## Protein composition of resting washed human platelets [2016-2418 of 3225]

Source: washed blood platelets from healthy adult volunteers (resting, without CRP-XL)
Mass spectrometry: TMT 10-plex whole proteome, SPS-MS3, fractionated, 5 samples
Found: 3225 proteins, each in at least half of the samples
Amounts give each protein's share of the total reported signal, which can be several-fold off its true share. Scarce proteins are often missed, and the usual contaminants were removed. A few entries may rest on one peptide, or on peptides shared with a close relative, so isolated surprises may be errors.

| Gene | Share (ppm) |
| --- | --- |
| SHMT1 | 18 |
| FAM98A | 18 |
| OCRL | 18 |
| AMBP | 18 |
| NIPAL3 | 18 |
| DNAJC11 | 18 |
| MOGS | 18 |
| DCUN1D1 | 18 |
| VPS28 | 18 |
| RPS17 | 18 |
| CHMP3 | 18 |
| RETREG3 | 18 |
| PRKD2 | 18 |
| SOS1 | 18 |
| NAT1 | 18 |
| NUDT3 | 18 |
| DNPEP | 18 |
| VPS41 | 18 |
| PIP5K1C | 18 |
| PPP3CB | 17 |
| HNRNPH1 | 17 |
| RELA | 17 |
| STX18 | 17 |
| DYRK1A | 17 |
| A1BG | 17 |
| IL18 | 17 |
| NUBP2 | 17 |
| ECHDC1 | 17 |
| PRPSAP1 | 17 |
| ST6GAL1 | 17 |
| APOH | 17 |
| KIF1C | 17 |
| SIRT2 | 17 |
| USP8 | 17 |
| NDUFA12 | 17 |
| FXR1 | 17 |
| PTDSS2 | 17 |
| EFEMP1 | 17 |
| DGKH | 17 |
| PSMA6 | 17 |
| ALG2 | 17 |
| ACTR1B | 17 |
| PPFIA1 | 17 |
| GLOD4 | 17 |
| C1QB | 17 |
| PLCB4 | 17 |
| ADO | 17 |
| PIP4K2C | 17 |
| TIMM9 | 17 |
| ATP6V0A2 | 17 |
| STING1 | 17 |
| FASTKD5 | 17 |
| PARVG | 16 |
| MTMR14 | 16 |
| PCK2 | 16 |
| LAMTOR3 | 16 |
| CORO7 | 16 |
| STRIP1 | 16 |
| MTMR6 | 16 |
| DARS2 | 16 |
| SPCS1 | 16 |
| AGFG1 | 16 |
| NENF | 16 |
| CEP131 | 16 |
| PIK3R4 | 16 |
| SGTB | 16 |
| TRAPPC5 | 16 |
| PPP6R2 | 16 |
| TRAPPC3 | 16 |
| IGHG2 | 16 |
| CYP20A1 | 16 |
| AP4S1 | 16 |
| OPLAH | 16 |
| ALDH6A1 | 16 |
| GMFB | 16 |
| RDH13 | 16 |
| PDPR | 16 |
| ARFGEF2 | 16 |
| TSTD1 | 16 |
| UBE4B | 16 |
| LANCL1 | 16 |
| TOP2B | 16 |
| GLCE | 16 |
| ACBD3 | 16 |
| TEC | 16 |
| WDFY3 | 16 |
| KPNA1 | 16 |
| SMIM1 | 16 |
| VPS39 | 16 |
| KRAS | 15 |
| ARFIP1 | 15 |
| IQGAP1 | 15 |
| BSDC1 | 15 |
| TTC9C | 15 |
| CLEC3B | 15 |
| SAMD9 | 15 |
| VPS52 | 15 |
| DNASE1L1 | 15 |
| ARAF | 15 |
| EMC8 | 15 |
| HNRNPD | 15 |
| CHORDC1 | 15 |
| ACSS2 | 15 |
| GSTM2 | 15 |
| GOLPH3L | 15 |
| SLC39A7 | 15 |
| GCDH | 15 |
| DENND4A | 15 |
| KATNAL1 | 15 |
| EXOC3L2 | 15 |
| SPAST | 15 |
| STX5 | 15 |
| GNAS | 15 |
| TBC1D20 | 15 |
| GET4 | 15 |
| TNPO2 | 15 |
| GCC1 | 15 |
| USE1 | 15 |
| GALK2 | 15 |
| TXNDC9 | 15 |
| NPL | 15 |
| FAM210A | 15 |
| HECTD4 | 15 |
| WASHC4 | 15 |
| HEXA | 15 |
| MAN1A1 | 15 |
| ARMC6 | 15 |
| FAF1 | 15 |
| PEX14 | 15 |
| CTDSP1 | 15 |
| TOR1AIP2 | 14 |
| SAR1B | 14 |
| FRY | 14 |
| AGPAT3 | 14 |
| TPMT | 14 |
| S100A8 | 14 |
| NECAP2 | 14 |
| GSTZ1 | 14 |
| DCTN5 | 14 |
| MT-ATP6 | 14 |
| FAM91A1 | 14 |
| PTDSS1 | 14 |
| DNPH1 | 14 |
| VPS50 | 14 |
| SH3KBP1 | 14 |
| KPNA6 | 14 |
| VAMP5 | 14 |
| DLG1 | 14 |
| AGAP2 | 14 |
| DENND4C | 14 |
| PAIP2 | 14 |
| SORD | 14 |
| AGPAT1 | 14 |
| ATP6AP2 | 14 |
| SEC61B | 14 |
| LYPLA1 | 14 |
| TMCO1 | 14 |
| WASHC5 | 14 |
| CASP8 | 14 |
| NEDD4 | 14 |
| STX6 | 14 |
| MROH1 | 14 |
| CCM2 | 14 |
| LUM | 14 |
| CASP9 | 14 |
| L3HYPDH | 14 |
| GIPC1 | 14 |
| COG3 | 14 |
| RNF31 | 14 |
| TMPPE | 14 |
| GSTT1 | 14 |
| SUCLG2 | 13 |
| RHOT2 | 13 |
| PYCARD | 13 |
| EIF6 | 13 |
| DCP1A | 13 |
| CNOT3 | 13 |
| SHROOM4 | 13 |
| CUL4B | 13 |
| SPIRE1 | 13 |
| PDGFC | 13 |
| SLC25A13 | 13 |
| ITM2B | 13 |
| DTX3L | 13 |
| MRI1 | 13 |
| LSM4 | 13 |
| PDGFA | 13 |
| YARS2 | 13 |
| CLEC11A | 13 |
| TSC22D1 | 13 |
| GID8 | 13 |
| TUBGCP4 | 13 |
| FBXL20 | 13 |
| TWF1 | 13 |
| CLCN4 | 13 |
| GGA1 | 13 |
| PNMA1 | 13 |
| TBCEL | 13 |
| GALNT1 | 13 |
| HNRNPH3 | 13 |
| C1S | 13 |
| GCA | 13 |
| RNASET2 | 13 |
| MTSS2 | 13 |
| NDUFS6 | 13 |
| TSPAN15 | 13 |
| ARL2 | 13 |
| CZIB | 13 |
| SNAPIN | 13 |
| PRKAR1B | 13 |
| G3BP1 | 13 |
| CLASP2 | 13 |
| PHKB | 13 |
| RICTOR | 13 |
| PELO | 13 |
| RABGGTB | 13 |
| TRAPPC2L | 13 |
| COG5 | 13 |
| SCFD2 | 13 |
| NDE1 | 13 |
| CBFB | 13 |
| LPGAT1 | 13 |
| JAK1 | 13 |
| DYNC1I2 | 13 |
| RPS6KA1 | 13 |
| COMMD6 | 13 |
| FECH | 12 |
| LACTB | 12 |
| PHKA2 | 12 |
| ALDH18A1 | 12 |
| GRB10 | 12 |
| ABCC3 | 12 |
| GFUS | 12 |
| ARHGAP15 | 12 |
| VPS37A | 12 |
| ZFAND2B | 12 |
| GNB2 | 12 |
| DHCR7 | 12 |
| C11orf68 | 12 |
| DNAJC1 | 12 |
| XRN1 | 12 |
| C17orf75 | 12 |
| LHFPL2 | 12 |
| ATPAF1 | 12 |
| HIP1R | 12 |
| EIF3F | 12 |
| PON2 | 12 |
| MIF | 12 |
| COPS7B | 12 |
| SDF4 | 12 |
| CRBN | 12 |
| SQSTM1 | 12 |
| RAB12 | 12 |
| MLC1 | 12 |
| POGLUT1 | 12 |
| GPCPD1 | 12 |
| SLC25A12 | 12 |
| ASPSCR1 | 12 |
| FBXO7 | 12 |
| PAPSS1 | 12 |
| PSMB10 | 12 |
| ACADS | 12 |
| CPNE2 | 12 |
| ERO1B | 12 |
| GOLGA5 | 12 |
| ATAD3B | 12 |
| SMAD2 | 12 |
| ABHD10 | 12 |
| PEBP1 | 12 |
| CHKB | 12 |
| GIT2 | 12 |
| PARP10 | 12 |
| ANP32B | 12 |
| NDUFS5 | 11 |
| GOT1 | 11 |
| PSMD10 | 11 |
| FLAD1 | 11 |
| PEPD | 11 |
| KNTC1 | 11 |
| SDSL | 11 |
| COLGALT1 | 11 |
| HLA-C | 11 |
| PMM2 | 11 |
| PEX11B | 11 |
| MICALL1 | 11 |
| PPP1R3D | 11 |
| TRAPPC10 | 11 |
| NSDHL | 11 |
| TRIQK | 11 |
| BAK1 | 11 |
| ATP5MF | 11 |
| IRF3 | 11 |
| RAF1 | 11 |
| PRMT5 | 11 |
| ATP5IF1 | 11 |
| DNAH6 | 11 |
| PCYOX1 | 11 |
| GLRX5 | 11 |
| DIPK2A | 11 |
| HIBADH | 11 |
| DDI2 | 11 |
| ASRGL1 | 11 |
| TRNT1 | 11 |
| SPR | 11 |
| MARK2 | 11 |
| SCOC | 11 |
| PBDC1 | 11 |
| CDK2 | 11 |
| CUTA | 11 |
| ATG9A | 11 |
| FAM136A | 11 |
| WDR26 | 11 |
| LRCH1 | 11 |
| PSMD4 | 11 |
| PPP1R21 | 11 |
| METTL18 | 11 |
| PEX19 | 11 |
| GSAP | 11 |
| NMD3 | 11 |
| THEM6 | 11 |
| CARD9 | 11 |
| APOL1 | 11 |
| LSM6 | 11 |
| MMUT | 10 |
| TNFAIP8L2 | 10 |
| LXN | 10 |
| MEIOC | 10 |
| FUNDC2 | 10 |
| NAXE | 10 |
| SCO1 | 10 |
| LRCH3 | 10 |
| AAMDC | 10 |
| FSTL1 | 10 |
| LACTB2 | 10 |
| KCMF1 | 10 |
| CDC16 | 10 |
| SZRD1 | 10 |
| SHC1 | 10 |
| LAMB1 | 10 |
| SERINC1 | 10 |
| OCC1 | 10 |
| PIN4 | 10 |
| WDR13 | 10 |
| ARMC10 | 10 |
| TRADD | 10 |
| SNX1 | 10 |
| MAIP1 | 10 |
| DOLPP1 | 10 |
| SH3PXD2B | 10 |
| RMDN1 | 10 |
| KIFBP | 10 |
| SRGAP2 | 10 |
| PDK3 | 10 |
| PRKAB2 | 9.9 |
| SLC25A15 | 9.9 |
| NONO | 9.9 |
| SMC3 | 9.9 |
| UBR2 | 9.8 |
| CHMP4A | 9.8 |
| EFHD2 | 9.8 |
| OSBPL2 | 9.8 |
| QNG1 | 9.8 |
| SCRN3 | 9.8 |
| GFPT1 | 9.7 |
| BDH1 | 9.7 |
| IRGQ | 9.7 |
| RAB2B | 9.7 |
| SCAI | 9.7 |
| MOB3A | 9.7 |
| NUDT2 | 9.7 |
| VPS51 | 9.7 |
| ARL8A | 9.6 |
| GHDC | 9.6 |
| PPIP5K2 | 9.6 |
| TMEM14C | 9.5 |
| PRRC2A | 9.5 |
| CLSTN1 | 9.5 |
| TACC2 | 9.5 |
| ZC3H7A | 9.5 |
| ARRB2 | 9.5 |
| ACYP2 | 9.5 |
| MIA3 | 9.4 |
| GNL1 | 9.4 |
| WBP2 | 9.4 |
| TRIOBP | 9.4 |
| PPP2R5D | 9.3 |
| SURF1 | 9.3 |
| YJU2 | 9.3 |
| VAT1 | 9.2 |
| CUX1 | 9.2 |
| TOM1 | 9.2 |
| TAX1BP3 | 9.2 |
| ELAVL1 | 9.2 |
| FAM234A | 9.2 |
| KCNA2 | 9.2 |
| CST3 | 9.2 |
| FAM107B | 9.1 |
| RANBP9 | 9.1 |
| CAPN7 | 9.1 |
| LCMT1 | 9.1 |
| MLKL | 9 |
| SPP2 | 9 |
| RAD23A | 9 |